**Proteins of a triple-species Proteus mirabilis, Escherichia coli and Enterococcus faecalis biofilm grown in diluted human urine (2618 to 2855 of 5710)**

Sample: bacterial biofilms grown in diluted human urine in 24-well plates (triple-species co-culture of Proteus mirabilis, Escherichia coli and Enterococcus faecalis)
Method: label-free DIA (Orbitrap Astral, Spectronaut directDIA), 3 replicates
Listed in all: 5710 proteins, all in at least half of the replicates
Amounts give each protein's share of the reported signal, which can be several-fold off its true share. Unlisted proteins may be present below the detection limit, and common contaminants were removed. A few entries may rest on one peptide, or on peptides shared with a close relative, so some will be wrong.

WP_001297068.1 (fatty acid biosynthesis protein FabY): 44 ppm
WP_023843516.1 (MR/P fimbria assembly terminator MrpB): 44 ppm
gloB (Hydroxyacylglutathione hydrolase) from Escherichia coli: 44 ppm
WP_000331451.1 (iron-sulfur cluster repair protein YtfE): 44 ppm
WP_004247785.1 (DUF1971 domain-containing protein): 44 ppm
WP_004247114.1 (two-component system response regulator PhoP): 43 ppm
WP_004247594.1 (TerC family protein): 43 ppm
WP_000758655.1 (lipoprotein YgdR): 43 ppm
WP_004246786.1 (phosphate signaling complex protein PhoU): 43 ppm
mgtE (Magnesium transporter MgtE) from Enterococcus faecalis: 43 ppm
WP_000981974.1 (tRNA (adenosine(37)-N6)-threonylcarbamoyltransferase complex ATPase subunit type 1 TsaE): 43 ppm
WP_004245105.1 (cytochrome o ubiquinol oxidase subunit IV): 43 ppm
WP_002414108.1: 43 ppm
murE (UDP-N-acetylmuramoyl-L-alanyl-D-glutamate--2,6-diaminopimelate ligase) from Escherichia coli: 43 ppm
WP_001312167.1 (heme ABC transporter substrate-binding protein ChuT): 43 ppm
msrP (Protein-methionine-sulfoxide reductase catalytic subunit MsrP) from Escherichia coli: 43 ppm
WP_000984796.1 (DUF2884 domain-containing protein): 43 ppm
slmA (Nucleoid occlusion factor SlmA) from Proteus mirabilis: 43 ppm
WP_000104576.1 (intracellular growth attenuator protein IgaA): 43 ppm
WP_004246253.1 (DNA-binding protein): 43 ppm
yegX (Uncharacterized protein YegX) from Escherichia coli: 43 ppm, detected in 2 of 3
glgX (Glycogen debranching enzyme) from Escherichia coli: 43 ppm
WP_020803314.1 (DNA distortion polypeptide 1): 43 ppm
WP_001231421.1 (endolytic peptidoglycan transglycosylase RlpA): 43 ppm
WP_002356923.1 (glycosyltransferase family 2 protein): 43 ppm
WP_001289179.1 (aspartate-semialdehyde dehydrogenase): 43 ppm
WP_012367479.1 (ATP-dependent RNA helicase DbpA): 43 ppm
WP_012368311.1 (tRNA cyclic N6-threonylcarbamoyladenosine(37) synthase TcdA): 43 ppm
WP_000785721.1 (phage holin family protein): 43 ppm
WP_000072533.1 (septum site-determining protein MinC): 43 ppm
WP_012367830.1 (tRNA-binding protein): 43 ppm
WP_012367593.1 (N-acetylglucosamine repressor): 43 ppm
uvrC (UvrABC system protein C) from Proteus mirabilis: 43 ppm
WP_000749899.1 (phosphoporin PhoE): 43 ppm
WP_001304889.1 (class II glutamine amidotransferase): 43 ppm
WP_000781042.1 (threonine synthase): 43 ppm
WP_002355760.1 (primosomal protein DnaI): 43 ppm
WP_000934823.1 (protein translocase subunit SecD): 43 ppm
WP_000967595.1 (YciI family protein): 43 ppm
WP_004247370.1 (putrescine-ornithine antiporter): 43 ppm
WP_004246811.1 (fatty acid biosynthesis protein FabY): 43 ppm
WP_000860194.1 (type I 3-dehydroquinate dehydratase): 43 ppm
WP_000586720.1 (tellurite resistance methyltransferase TehB): 43 ppm
WP_001138584.1 (spermidine N1-acetyltransferase): 43 ppm
WP_000045978.1 (xylose ABC transporter permease XylH): 43 ppm
WP_000462776.1 (cell division protein FtsZ): 43 ppm
WP_000254365.1 (succinate dehydrogenase membrane anchor subunit): 43 ppm
WP_000113943.1: 42 ppm
WP_012368672.1 (glycosyltransferase): 42 ppm
WP_000566393.1 (low-specificity L-threonine aldolase): 42 ppm
WP_002413742.1: 42 ppm
WP_004248104.1 (electron transport complex subunit RsxG): 42 ppm
WP_002354779.1 (gluconokinase): 42 ppm
WP_004244286.1 (aminoimidazole riboside kinase): 42 ppm
WP_000642546.1 (formate transporter FocA): 42 ppm
WP_000719990.1 (enamine/imine deaminase): 42 ppm
rsmC (Ribosomal RNA small subunit methyltransferase C) from Escherichia coli: 42 ppm
WP_000234823.1 (fatty acid metabolism transcriptional regulator FadR): 42 ppm
queC (7-cyano-7-deazaguanine synthase) from Proteus mirabilis: 42 ppm
WP_012368550.1: 42 ppm
WP_002356001.1 (OadG-related small transporter subunit): 42 ppm
WP_000984819.1 (YebY family protein): 42 ppm
WP_004245058.1 (carbon starvation CstA family protein): 42 ppm
WP_004246680.1 (adenylosuccinate lyase family protein): 42 ppm
WP_004246621.1 (DUF485 domain-containing protein): 42 ppm
WP_002413471.1: 42 ppm
WP_000560571.1 (NAD(P)H:quinone oxidoreductase): 42 ppm
WP_012368113.1: 42 ppm
WP_001247093.1 (ribonuclease PH): 42 ppm
WP_000838948.1 (RpoE-regulated lipoprotein): 42 ppm
WP_000828351.1 (DNA-binding transcriptional regulator ArgP): 42 ppm
citD (Citrate lyase acyl carrier protein) from Escherichia coli: 42 ppm
WP_004249664.1 (TDP-N-acetylfucosamine:lipid II N-acetylfucosaminyltransferase): 42 ppm
WP_004243025.1 (endonuclease III): 42 ppm
WP_000957911.1 (phosphoenolpyruvate--protein phosphotransferase): 42 ppm
WP_004242988.1 (hypothetical protein): 42 ppm
WP_000857405.1 (O-acetyl-ADP-ribose deacetylase): 42 ppm
WP_000061974.1 (C-type lysozyme inhibitor): 42 ppm
WP_001351020.1 (VirK/YbjX family protein): 42 ppm
WP_012367564.1 (diaminopimelate decarboxylase): 42 ppm
WP_004249934.1: 42 ppm
WP_000736139.1 (Gfo/Idh/MocA family oxidoreductase): 42 ppm
WP_002356909.1 (sugar transferase): 42 ppm
fes (Iron(III) enterobactin esterase) from Escherichia coli: 42 ppm
WP_000375944.1 (glucan biosynthesis protein OpgD): 42 ppm
WP_012368316.1: 42 ppm
WP_012368338.1: 42 ppm
WP_012368516.1 (hypothetical protein): 42 ppm
WP_000517443.1 (SDR family oxidoreductase UcpA): 41 ppm
WP_001136827.1 (elongation factor P-like protein YeiP): 41 ppm
WP_004243281.1 (DUF305 domain-containing protein): 41 ppm
murD (UDP-N-acetylmuramoylalanine--D-glutamate ligase) from Escherichia coli: 41 ppm
WP_000269404.1: 41 ppm
hemF (Oxygen-dependent coproporphyrinogen-III oxidase) from Proteus mirabilis: 41 ppm
WP_004249736.1 (divergent polysaccharide deacetylase family protein): 41 ppm
WP_004246056.1 (lipoyl(octanoyl) transferase LipB): 41 ppm
WP_004244222.1 (bifunctional 4-hydroxy-2-oxoglutarate aldolase/2-dehydro-3-deoxy-phosphogluconate aldolase): 41 ppm
WP_004244295.1 (HTH-type transcriptional activator AllS): 41 ppm
WP_002413754.1: 41 ppm
WP_002356676.1 (voltage-gated chloride channel family protein): 41 ppm
WP_004249059.1 (DUF4026 domain-containing protein): 41 ppm
WP_012368658.1: 41 ppm
pcm (Protein-L-isoaspartate O-methyltransferase) from Proteus mirabilis: 41 ppm
WP_002388647.1: 41 ppm
WP_012368097.1: 41 ppm
WP_000734302.1 (adenosylmethionine decarboxylase): 41 ppm
WP_002391475.1: 41 ppm
WP_004249680.1 (HTH-type transcriptional regulator HdfR): 41 ppm
WP_000065430.1 (NADPH:quinone oxidoreductase MdaB): 41 ppm
WP_002357481.1 (ribonuclease HII): 41 ppm
WP_001529412.1 (Gfo/Idh/MocA family oxidoreductase): 41 ppm
WP_004245000.1 (polynucleotide adenylyltransferase PcnB): 41 ppm
WP_001305365.1 (ubiquinone biosynthesis protein UbiJ): 41 ppm
WP_001443105.1 (tRNA 2-thiouridine(34) synthase MnmA): 41 ppm
WP_001204945.1 (cellulose biosynthesis c-di-GMP-binding protein BcsE): 41 ppm
WP_004246138.1 (XRE family transcriptional regulator): 41 ppm
WP_004247093.1 (metal-dependent hydrolase): 41 ppm
WP_001001909.1 (molecular chaperone YcdY): 40 ppm
WP_004245395.1 (efflux RND transporter periplasmic adaptor subunit): 40 ppm
rapZ (RNase adapter protein RapZ) from Proteus mirabilis: 40 ppm
WP_001282578.1 (transcriptional regulator NanR): 40 ppm
ruvA (Holliday junction branch migration complex subunit RuvA) from Proteus mirabilis: 40 ppm
nhaB (Na(+)/H(+) antiporter NhaB) from Escherichia coli: 40 ppm
WP_000976070.1 (dUTP diphosphatase): 40 ppm
rex2 (Redox-sensing transcriptional repressor Rex 2) from Enterococcus faecalis: 40 ppm
WP_012368853.1 (insulinase family protein): 40 ppm
WP_012367754.1 (NUDIX domain-containing protein): 40 ppm
pdxJ (Pyridoxine 5'-phosphate synthase) from Escherichia coli: 40 ppm
WP_004248622.1 (PhzF family phenazine biosynthesis protein): 40 ppm
WP_012368742.1 (hypothetical protein): 40 ppm
WP_002386002.1 (N-acetyldiaminopimelate deacetylase): 40 ppm
WP_004243075.1 (acyl-CoA thioester hydrolase YciA): 40 ppm
WP_000190290.1 (ribosome-associated protein YbcJ): 40 ppm
WP_024797200.1 (DUF969 domain-containing protein): 40 ppm
WP_001094685.1 (molybdopterin adenylyltransferase): 40 ppm
WP_001245699.1 (alpha-amylase): 40 ppm
WP_002355253.1 (dicarboxylate/amino acid:cation symporter): 40 ppm
WP_002357299.1 (phosphate ABC transporter permease subunit PstC): 40 ppm
WP_001269673.1 (LPS assembly lipoprotein LptE): 40 ppm
ddlA (D-alanine--D-alanine ligase A) from Escherichia coli: 40 ppm
queF (NADPH-dependent 7-cyano-7-deazaguanine reductase) from Proteus mirabilis: 40 ppm
WP_001082836.1 (beta-galactosidase subunit alpha): 40 ppm
WP_000850550.1 (DUF493 family protein YbeD): 40 ppm
WP_000939318.1 (DUF1971 domain-containing protein YeaR): 40 ppm
WP_000639996.1 (1,4-dihydroxy-2-naphthoyl-CoA synthase): 40 ppm
PMI0339 (UPF0301 protein PMI0339) from Proteus mirabilis: 40 ppm
WP_012368709.1: 40 ppm
WP_000366127.1 (ClpXP protease specificity-enhancing factor): 40 ppm
ddlB (D-alanine--D-alanine ligase B) from Escherichia coli: 40 ppm
WP_012368877.1: 40 ppm
WP_001118861.1 (preprotein translocase subunit SecY): 40 ppm
WP_001146444.1 (putative cation transport regulator ChaB): 40 ppm
alaS (Alanine--tRNA ligase) from Escherichia coli: 40 ppm
WP_017827809.1 (PadR family transcriptional regulator): 40 ppm
WP_000497736.1 (TIGR02391 family protein): 40 ppm
WP_012368843.1: 39 ppm
WP_002382673.1 (flavodoxin): 39 ppm
WP_000826499.1 (YfeC-like transcriptional regulator): 39 ppm
WP_001199974.1 (7-carboxy-7-deazaguanine synthase QueE): 39 ppm
WP_002414130.1: 39 ppm
WP_004246972.1 (bifunctional biotin--[acetyl-CoA-carboxylase] ligase/biotin operon repressor BirA): 39 ppm
WP_000543535.1 (transcriptional regulator NrdR): 39 ppm
WP_004246453.1 (NAD(P)H-dependent glycerol-3-phosphate dehydrogenase): 39 ppm
WP_000050789.1 (nucleoid-associated protein YejK): 39 ppm
WP_004248613.1 (2-dehydro-3-deoxy-D-gluconate 5-dehydrogenase KduD): 39 ppm
WP_001296168.1 (cystine ABC transporter substrate-binding protein): 39 ppm
WP_012368095.1 (two-component system sensor histidine kinase RcsC): 39 ppm
WP_001194731.1 (cell division protein ZapD): 39 ppm
WP_012368527.1: 39 ppm
WP_000224099.1 (LPS export ABC transporter ATP-binding protein): 39 ppm
WP_012368029.1 (TonB-dependent receptor): 39 ppm
WP_001295343.1 (outer membrane lipoprotein chaperone LolA): 39 ppm
WP_001250644.1 (class II fructose-bisphosphatase): 39 ppm
rbn (Ribonuclease BN) from Proteus mirabilis: 39 ppm
WP_000178690.1 (NADH oxidoreductase): 39 ppm
WP_000904502.1 (SPFH domain-containing protein): 39 ppm
WP_004243912.1 (outer membrane protein assembly factor BamE): 39 ppm
WP_004247215.1 (exodeoxyribonuclease VII small subunit): 39 ppm
WP_000089698.1 (tRNA pseudouridine(55) synthase TruB): 39 ppm
WP_004249699.1 (YijD family membrane protein): 39 ppm
WP_004245685.1 (formate hydrogenlyase maturation HycH family protein): 39 ppm
WP_001295175.1 (multidrug efflux MFS transporter periplasmic adaptor subunit EmrA): 39 ppm
WP_000428627.1 (carbamate kinase): 39 ppm
WP_002403720.1 (UvrD-helicase domain-containing protein): 39 ppm
WP_000026030.1 (uroporphyrinogen-III synthase): 39 ppm
WP_004244454.1 (molybdenum ABC transporter ATP-binding protein ModC): 39 ppm
WP_001033695.1 (lipoprotein-releasing ABC transporter ATP-binding protein LolD): 39 ppm
WP_000940595.1 (50S ribosomal protein L27): 39 ppm
WP_000397351.1 (molybdopterin molybdotransferase MoeA): 39 ppm
WP_000049213.1 (NADPH-nitrite reductase large subunit): 39 ppm
WP_004250296.1 (putative ABC transporter ATP-binding protein YbbA): 39 ppm
WP_000332036.1 (class Ia ribonucleoside-diphosphate reductase subunit beta): 39 ppm
WP_000141275.1 (HTH-type transcriptional repressor AllR): 39 ppm
WP_001230079.1 (argininosuccinate lyase): 39 ppm
WP_001327406.1 (metalloprotease LoiP): 39 ppm
WP_001283506.1 (oxalyl-CoA decarboxylase): 39 ppm
WP_001145022.1 (hypothetical protein): 38 ppm
WP_000191503.1 (galactose-1-phosphate uridylyltransferase): 38 ppm
WP_002413969.1: 38 ppm
WP_001222509.1 (16S rRNA (uracil(1498)-N(3))-methyltransferase): 38 ppm
WP_012368586.1 (RhuM family protein): 38 ppm
WP_000669785.1 (lipopolysaccharide ABC transporter substrate-binding protein LptA): 38 ppm
WP_000108160.1 (acyl-CoA thioester hydrolase YciA): 38 ppm
WP_001229462.1 (thiosulfate sulfurtransferase YgaP): 38 ppm
WP_002380349.1: 38 ppm
WP_000818618.1 (shikimate kinase AroK): 38 ppm
ompF (Outer membrane porin F) from Escherichia coli: 38 ppm
WP_001219954.1 (beta-galactosidase subunit beta): 38 ppm
WP_000818231.1 (3-isopropylmalate dehydratase small subunit): 38 ppm
WP_004246258.1 (UDP-N-acetylmuramate:L-alanyl-gamma-D-glutamyl-meso-diaminopimelate ligase): 38 ppm
WP_000163775.1 (scaffolding protein MipA): 38 ppm
WP_000796345.1 (ferredoxin--NADP(+) reductase): 38 ppm
glnE (Bifunctional glutamine synthetase adenylyltransferase/adenylyl-removing enzyme) from Proteus mirabilis: 38 ppm
WP_000739817.1 (DMT family transporter): 38 ppm
WP_000387388.1 (zinc transporter ZntB): 38 ppm
mukB (Chromosome partition protein MukB) from Escherichia coli: 38 ppm
WP_002388857.1 (hypothetical protein): 38 ppm
WP_001120427.1 (hydroxycarboxylate dehydrogenase HcxA): 38 ppm
WP_004248284.1 (M48 family metallopeptidase): 38 ppm
WP_000621515.1 (aspartate 1-decarboxylase): 38 ppm
WP_001261017.1 (DUF3313 domain-containing protein): 38 ppm
WP_001297921.1 (LPS O-antigen chain length determinant protein WzzB): 38 ppm
WP_012368892.1 (colicin immunity protein Cui): 38 ppm
WP_004250409.1 (lactate utilization protein C): 38 ppm
WP_000941198.1: 38 ppm
WP_012368313.1 (exodeoxyribonuclease V subunit alpha): 38 ppm
yceI (Protein YceI) from Escherichia coli: 38 ppm
WP_000168476.1 (acetolactate synthase large subunit): 38 ppm
WP_004250201.1 (tellurium resistance-associated protein TerZ): 38 ppm
WP_024182241.1: 38 ppm
WP_024182248.1: 37 ppm
WP_002355143.1 (sugar ABC transporter permease): 37 ppm
WP_002355557.1 (hypothetical protein): 37 ppm
WP_000563046.1: 37 ppm
WP_001021161.1 (6,7-dimethyl-8-ribityllumazine synthase): 37 ppm
hisI (Histidine biosynthesis bifunctional protein HisIE) from Escherichia coli: 37 ppm
WP_000805862.1 (DNA-binding transcriptional repressor LacI): 37 ppm
WP_002354723.1 (U32 family peptidase): 37 ppm